ATM (Serine-protein kinase ATM) in Homo sapiens (entries 1 to 240 of 481)

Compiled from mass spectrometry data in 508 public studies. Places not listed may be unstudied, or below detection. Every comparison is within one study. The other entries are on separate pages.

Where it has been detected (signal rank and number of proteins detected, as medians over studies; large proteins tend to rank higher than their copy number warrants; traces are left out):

- K029A cells; #80 of 6600 (1 study)
- OCI-Ly1 cells; #170 of 7900 (1 study)
- JJN-3 cells; #390 of 8400 (1 study)
- cervical squamous cell carcinoma cells; #350 of 6300 (1 study)
- gastric tumor tissue; #190 of 1500 (1 study)
- NCI-H929 cells; #470 of 8500 (1 study)
- CD4+CCR6+ T cells; #390 of 5000 (1 study)
- D283 Med cells; #570 of 9600 (1 study)
- naive T cells; #520 of 5400 (1 study)
- peripheral blood mononuclear cells; #620 of 5900 (5 studies, 290 to 3400)
- KBM-7 cells; #790 of 7500 (1 study)
- pleura; #720 of 5500 (1 study)
- THP-1 macrophages (Homo sapiens with Vaccinia virus); #830 of 7200 (1 study)
- umbilical cord blood; #460 of 2200 (1 study)
- gastric tumor tissue immune cells; #410 of 1600 (1 study)
- CD3+ T cells; #570 of 3100 (1 study)
- memory T cells; #790 of 5500 (1 study)
- gastric tumor stroma; #450 of 1500 (1 study)
- MDA-MB-231-LM2 cells; #870 of 5600 (1 study)
- conventional CD4+ T cells; #670 of 3000 (1 study)
- iPSC-derived neuronal cells; #1100 of 7600 (1 study)
- thymus; #700 of 3100 (1 study)
- B cells; #980 of 4900 (2 studies, 61 to 1900)
- JeKo-1 cells; #1100 of 5500 (1 study)
- renal proximal tubular epithelial cells (Homo sapiens with BK polyomavirus); #1300 of 7500 (1 study)
- MEL202 R625G-DEG cells; #1300 of 7900 (1 study)
- renal proximal tubular epithelial cells; #1300 of 7500 (1 study)
- nasal mucosa; #950 of 4000 (1 study)
- iPSC-derived neural cells; #1400 of 8300 (1 study)
- TIG-3 cells; #1300 of 6700 (1 study)
- SK-BR-3 cells; #1300 of 5600 (1 study)
- heart left ventricle; #1300 of 5500 (3 studies, 840 to 5200)
- BT-549 cells; #1500 of 7000 (3 studies, 1300 to 3300)
- synovial membrane; #1500 of 7000 (1 study)
- A673 cells; #1400 of 5900 (2 studies, 670 to 2200)
- regulatory T cells; #1100 of 3100 (1 study)
- placenta barrier model; #1600 of 7000 (1 study)
- WM239A cells; #1600 of 7200 (1 study)
- HFFF-TERT fibroblasts (Homo sapiens with human cytomegalovirus); #1500 of 5800 (1 study)
- CD8+ T cells; #970 of 2400 (2 studies, 670 to 1300)
- hTERT RPE-1 cells; #1700 of 7100 (1 study)
- fibroblasts; #1700 of 7300 (3 studies, 1700 to 4600)
- SK-MEL-28 cells; #1700 of 7000 (2 studies, 1400 to 2100)
- Burkitt lymphoma tumor; #1500 of 4900 (1 study)
- embryoid bodies; #1800 of 7200 (1 study)
- Ewing sarcoma xenograft tumors (Homo sapiens with Mus musculus); #1600 of 5600 (1 study)
- fibroblasts (Homo sapiens with Murine respirovirus); #1800 of 7300 (1 study)
- ARPE-19 cells; #2000 of 8300 (1 study)
- cultured cancer cells; #2000 of 8300 (1 study)
- NB1 cells; #2000 of 8300 (2 studies, 630 to 3400)
- medulloblastoma; #2000 of 7700 (2 studies, 1500 to 2400)
- HCCLM3 cells; #1700 of 5800 (1 study)
- melanoma; #1900 of 7400 (2 studies, 1700 to 2200)
- Merkel cell carcinoma xenograft tumor (Homo sapiens with Mus musculus); #2400 of 11000 (1 study)
- VCaP cells; #2000 of 7100 (1 study)
- UPMM2 cells; #1300 of 3000 (1 study)
- kidney tubular epithelial cells; #2300 of 9200 (1 study)
- LP-1 cells; #2100 of 8100 (1 study)
- AML blasts; #1800 of 5800 (2 studies, 1600 to 2000)
- peripheral blood AML blasts; #1800 of 5500 (1 study)
- HT-1080 cells; #2200 of 8500 (2 studies, 2000 to 2400)
- kidney endothelial cells; #2200 of 8500 (1 study)
- NCI-H1568 cells; #2000 of 7200 (1 study)
- chronic lymphocytic leukemia cells; #1500 of 3800 (3 studies, 1100 to 1700)
- bone marrow plasma cells; #1700 of 4900 (2 studies, 1100 to 2300)
- cardiac endothelial cells; #2300 of 8400 (1 study)
- fibroblasts (Homo sapiens with Human betaherpesvirus 5); #2100 of 6900 (1 study)
- LS180 cells; #2600 of 11000 (1 study)
- peripheral blood leukemia cells; #1900 of 5600 (3 studies, 1800 to 2300)
- T-REx-293 cells; #2400 of 8900 (1 study)
- Caco-2 cells; #2100 of 6800 (3 studies, 150 to 4400)
- SK-N-BE(2) cells (Homo sapiens with Human alphaherpesvirus 3); #1900 of 5600 (1 study)
- U-937 cells; #2000 of 6100 (4 studies, 990 to 3100)
- brain endothelial cells; #2300 of 8500 (1 study)
- mesangial cells; #2100 of 6800 (1 study)
- lentoid bodies; #2400 of 8700 (1 study)
- lung endothelial cells; #2400 of 8500 (1 study)
- LS1034 cells; #2300 of 7900 (1 study)
- UPMM3 cells; #1500 of 3200 (1 study)
- intermediate monocytes; #1700 of 4100 (1 study)
- iPSC-derived midbrain progenitor cells; #2200 of 6700 (1 study)
- PSN1 cells; #2500 of 8900 (1 study)
- iPSC-derived neurons; #2500 of 8100 (3 studies, 2300 to 5700)
- COR-L24 cells; #2500 of 8500 (1 study)
- medulloblastoma tumor; #2500 of 8300 (1 study)
- MKL-1 cells (Homo sapiens with Merkel cell polyomavirus); #1700 of 3900 (1 study)
- diffuse intrinsic pontine glioma cells; #1600 of 3300 (1 study)
- SU.86.86 cells; #2500 of 7900 (1 study)
- CD4+ T cells; #2400 of 7700 (3 studies, 760 to 4400)
- HLE-B3 cells; #1900 of 4600 (1 study)
- 451Lu cells; #1700 of 4000 (1 study)
- SW1990 cells; #2300 of 7000 (1 study)
- ME-1 cells; #2100 of 5800 (1 study)
- intestine; #1400 of 2600 (1 study)
- THP-1 macrophages; #2100 of 5500 (3 studies, 860 to 3600)
- aortic endothelial cells; #2600 of 8600 (1 study)
- cultured breast cell line; #2400 of 6900 (1 study)
- pancreatic tumor; #2600 of 8200 (2 studies, 1800 to 3400)
- skeletal muscle; #2100 of 5100 (1 study)
- OCI-AML3 cells; #2200 of 6000 (1 study)
- MV4-11 cells; #2400 of 6700 (5 studies, 1600 to 4700)
- brain organoids (Homo sapiens with Oropouche virus); #2100 of 5200 (1 study)
- MOLM-13 cells; #2600 of 7600 (2 studies, 1800 to 3300)
- DKFZ-BT66 cells; #2200 of 5700 (1 study)
- prostate tumor orthograft (Homo sapiens with Mus musculus); #1600 of 3000 (1 study)
- MRC-5 cells (Homo sapiens with Simian adenovirus Y25 with Severe acute respiratory syndrome coronavirus 2); #2300 of 5900 (1 study)
- HFFF2 cells; #2400 of 6700 (1 study)
- breast; #2400 of 6600 (2 studies, 1900 to 2900)
- T2 cells; #2000 of 4700 (1 study)
- 1321N1 cells; #3100 of 11000 (1 study)
- urothelial cells; #2600 of 7500 (1 study)
- T47D cells; #2200 of 5600 (3 studies, 1100 to 3300)
- prostate cancer cells; #2700 of 8400 (2 studies, 650 to 4800)
- OCI-AML2 cells; #2200 of 5200 (2 studies, 1800 to 2500)
- SK-N-BE(2) cells; #2400 of 6600 (2 studies, 1700 to 3200)
- DKFZ-BT40 cells; #2300 of 5600 (1 study)
- Flp-In 293 cells; #2600 of 7700 (1 study)
- stem cell-derived cerebral organoids; #2300 of 5600 (1 study)
- cardiac organoids; #2500 of 6600 (1 study)
- mesenchymal stem cells; #2500 of 6900 (2 studies, 1500 to 3500)
- KYSE-270 cells; #2800 of 8300 (1 study)
- LM2 cells; #2600 of 7400 (1 study)
- HL-60 cells; #2300 of 5700 (3 studies, 1300 to 2300)
- U1 cells (Homo sapiens with Human immunodeficiency virus 1); #2500 of 6400 (1 study)
- peripheral blood leukocytes; #2000 of 4100 (1 study)
- Ramos cells; #2500 of 6600 (3 studies, 1100 to 3400)
- embryonic stem cells; #2800 of 8100 (4 studies, 1000 to 4800)
- lung; #2900 of 8800 (3 studies, 1700 to 4500)
- KG-1a cells; #2400 of 6000 (1 study)
- RC-K8 cells; #2800 of 7800 (1 study)
- MRC-5 cells; #2400 of 5900 (1 study)
- blood neutrophils; #1900 of 3800 (7 studies, 880 to 2500)
- adrenal gland; #2600 of 6900 (2 studies, 1900 to 3300)
- iPSC-derived astrocytes (Homo sapiens with JC polyomavirus); #2800 of 7600 (1 study)
- urothelial cells (Homo sapiens with BK polyomavirus); #2800 of 7500 (1 study)
- 22Rv1 cells; #2300 of 5200 (3 studies, 480 to 3400)
- liver endothelial cells; #3000 of 8400 (1 study)
- kidney; #2600 of 6400 (1 study)
- Mast97 cells; #3100 of 8700 (1 study)
- neural progenitor cells; #2800 of 7500 (2 studies, 1500 to 4200)
- cancer cell lines; #2800 of 6900 (2 studies, 2400 to 3200)
- MDA-MB-231 cells; #2700 of 6400 (14 studies, middle half 2200 to 3400)
- iPSC-derived microglia; #2700 of 6700 (2 studies, 2500 to 3000)
- monocytes (Homo sapiens with Zika virus); #1800 of 2800 (1 study)
- iPSC-derived cardiac cells; #2800 of 6800 (1 study)
- iPSC-derived macrophages; #3200 of 9100 (1 study)
- NALM-6 cells; #3100 of 8100 (1 study)
- A549 cells (Homo sapiens with Influenza A virus); #3200 of 8800 (2 studies, 2300 to 4000)
- SIG-M5 cells; #2600 of 5800 (1 study)
- SK-MEL-239 cells; #2300 of 4700 (1 study)
- MM.1S cells; #2700 of 6400 (4 studies, 980 to 3300)
- GAMG cells; #2900 of 7000 (2 studies, 2800 to 2900)
- BT40 cells; #2300 of 4600 (1 study)
- neutrophils; #2000 of 3200 (1 study)
- SH-SY5Y cells; #3000 of 7500 (11 studies, middle half 2000 to 3500)
- CD34+ hematopoietic stem/progenitor cells; #2900 of 7000 (1 study)
- SUM159PT cells; #2700 of 6000 (4 studies, 900 to 3300)
- WaGa cells (Homo sapiens with Merkel cell polyomavirus); #2300 of 4200 (1 study)
- skin tumor; #2800 of 6500 (1 study)
- SKM-1 cells; #2700 of 6000 (1 study)
- brain; #2300 of 4500 (2 studies, 810 to 3900)
- pancreatic islets; #2700 of 5800 (2 studies, 1800 to 3500)
- A-498 cells; #3000 of 7400 (1 study)
- dermal microvascular endothelial cells; #2900 of 6700 (2 studies, 1600 to 4100)
- MM6 cells; #2700 of 5900 (1 study)
- UM-UC-3 cells; #2300 of 4100 (2 studies, 2100 to 2500)
- MAST109 cells; #3300 of 8700 (1 study)
- EOL-1 cells; #2700 of 5900 (1 study)
- induced neurons; #3100 of 7600 (3 studies, 960 to 3500)
- neuroblastoma cells; #2200 of 3800 (1 study)
- endothelial colony forming cells; #3300 of 8300 (1 study)
- tumor; #2800 of 6200 (1 study)
- Hs 578T cells; #2700 of 5800 (1 study)
- KCNR cells; #3400 of 8700 (1 study)
- BE(2)-C cells; #3100 of 7400 (1 study)
- MelJuSo cells; #2900 of 6700 (1 study)
- RPMI-8226 cells; #2800 of 6200 (2 studies, 2600 to 3100)
- differentiated neural progenitor cells; #2800 of 5900 (1 study)
- DAOY cells; #2800 of 5900 (2 studies, 2600 to 3000)
- Mono-Mac-6 cells; #2800 of 6000 (1 study)
- cerebral organoids; #3000 of 6800 (3 studies, 1500 to 4500)
- AML cells; #2800 of 5700 (3 studies, 2700 to 3900)
- OPM-2 cells; #3300 of 8100 (1 study)
- foreskin fibroblasts; #3100 of 7200 (1 study)
- induced regulatory T cells; #2200 of 3500 (1 study)
- macrophages; #2200 of 3600 (2 studies, 2100 to 2400)
- neural stem cells; #3400 of 8400 (2 studies, 2900 to 3900)
- RCC4 cells; #3000 of 6300 (1 study)
- Panc 10.05 cells; #2700 of 5500 (1 study)
- HMy2.C1R cells; #3300 of 7700 (1 study)
- valve interstitial cells; #3200 of 7600 (1 study)
- HepG2 cells; #3200 of 7400 (14 studies, middle half 2100 to 4100)
- T24 cells; #3300 of 7700 (2 studies, 3300 to 3400)
- MDA-MB-468 cells; #3400 of 8200 (2 studies, 2100 to 4800)
- cholangiocytes; #3300 of 7500 (1 study)
- U-87 MG cells; #3400 of 7900 (2 studies, 1100 to 5600)
- HMC3 cells; #3400 of 8100 (2 studies, 2100 to 4700)
- umbilical vein endothelial cells; #3000 of 6200 (2 studies, 1500 to 4500)
- colon; #2600 of 4600 (2 studies, 2500 to 2700)
- A2780 cells; #3300 of 7600 (2 studies, 3100 to 3600)
- Jurkat cells; #3200 of 6800 (5 studies, 170 to 5500)
- A549 cells (Homo sapiens with Influenza B virus); #2800 of 5300 (1 study)
- U2OS cells; #3300 of 7400 (7 studies, 1400 to 5000)
- Huh7 cells (Homo sapiens with MERS coronavirus); #3200 of 6900 (1 study)
- cancer-associated fibroblasts; #3200 of 6700 (2 studies, 2400 to 3900)
- OVCAR-8 cells; #3100 of 6300 (2 studies, 2800 to 3300)
- HPAC cells; #3100 of 6100 (1 study)
- lung adenocarcinoma cells; #3300 of 7100 (2 studies, 2300 to 4300)
- AsPC-1 cells; #3200 of 6700 (1 study)
- blastocyst; #3000 of 5800 (1 study)
- PL-21 cells; #3000 of 5700 (1 study)
- esophagus; #3000 of 6000 (1 study)
- luminal progenitor cells; #3000 of 5800 (1 study)
- NCI-H2030 cells; #3100 of 6200 (1 study)
- BT-474 cells; #3100 of 6100 (3 studies, 1700 to 4900)
- NCI-H660 cells; #3900 of 9500 (1 study)
- A549-hACE2 cells; #3300 of 6700 (1 study)
- A549-hACE2 cells (Homo sapiens with Severe acute respiratory syndrome coronavirus 2); #3300 of 6700 (1 study)
- A375 cells; #3200 of 6200 (9 studies, middle half 2500 to 3700)
- hCMEC/D3 cells; #3000 of 5500 (2 studies, 2100 to 3900)
- blood outgrowth endothelial cells; #3700 of 8300 (1 study)
- T cells; #2800 of 4800 (4 studies, 2300 to 3300)
- HUVEC; #3500 of 7500 (4 studies, 2500 to 4500)
- retinal pigment epithelium; #3400 of 7100 (1 study)
- Flp-In T-REx 293 cells; #3700 of 8300 (1 study)
- cortical organoids; #2800 of 4800 (1 study)
- tonsil; #2900 of 5000 (1 study)
- liver sinusoidal endothelial cells; #3400 of 6800 (1 study)
- PeTa cells; #2500 of 3700 (1 study)
- liver; #3100 of 5800 (6 studies, 400 to 4100)
- anterior lens capsule; #3000 of 5500 (1 study)
- skin; #2800 of 4700 (1 study)
- induced pluripotent stem cells; #3600 of 7700 (13 studies, middle half 2500 to 4100)
- EA.hy926 cells; #3600 of 7900 (2 studies, 3600 to 3700)
- RS4;11 cells; #3100 of 5800 (1 study)
- colon organoids; #3000 of 5400 (2 studies, 2000 to 4000)
- Kasumi-1 cells; #2800 of 4500 (3 studies, 2500 to 3500)
- HEK293 cells; #3600 of 7500 (16 studies, middle half 2900 to 4400)
- bone marrow mesenchymal stem cells; #3500 of 7100 (1 study)
- TT cells; #3700 of 8100 (1 study)